**LOC100855730 (Uncharacterized protein), Canis lupus [F6UL10]**

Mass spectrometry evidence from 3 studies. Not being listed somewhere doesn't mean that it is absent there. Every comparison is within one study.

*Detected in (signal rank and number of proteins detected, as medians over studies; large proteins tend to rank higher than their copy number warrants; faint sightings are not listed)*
* SI-6 cells (Canis lupus familiaris with Influenza A virus); #910 of 1300 (1 study)

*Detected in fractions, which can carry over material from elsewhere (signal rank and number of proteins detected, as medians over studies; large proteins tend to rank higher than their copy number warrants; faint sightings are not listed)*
* duodenum, mucus; #930 of 3300 (1 study)
* jejunum, mucus; #960 of 3500 (1 study)

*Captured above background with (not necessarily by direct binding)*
* Pals1-APEX2-EGFP with H2O2 (0 min) vs no-peroxide control [streptavidin pull-downs of APEX2 proximity-labelled proteins from MDCK-II cells]: 13x (n=3)